CHLRE_03g165000v5, Translation factor GUF1 homolog, chloroplastic, Chlamydomonas reinhardtii

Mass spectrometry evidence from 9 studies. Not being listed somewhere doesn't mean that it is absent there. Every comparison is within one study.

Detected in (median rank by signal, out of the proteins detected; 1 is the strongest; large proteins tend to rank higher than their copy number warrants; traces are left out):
* cultured cells: #1500 of 3100 (8 studies, middle half 1300 to 1800)

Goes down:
* Chlamydomonas reinhardtii CC-4349 cells grown photoautotrophically; very low CO2 (24 h) vs high CO2, in wild type: 1.7x (n=6)
* Chlamydomonas reinhardtii CC-4349 cells grown photoautotrophically; very low CO2 (24 h) vs high CO2, in CP12 deletion mutant: 1.9x (n=6)

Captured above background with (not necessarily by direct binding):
* anti-HA pull-downs from Chlamydomonas reinhardtii cells; HA-tagged uL5 pull-down (chloramphenicol) vs untagged control pull-down: 7.1x (n=3)
* anti-HA pull-downs from Chlamydomonas reinhardtii cells; HA-tagged uS3 pull-down (chloramphenicol) vs wild-type untagged control pull-down: 37x (n=3)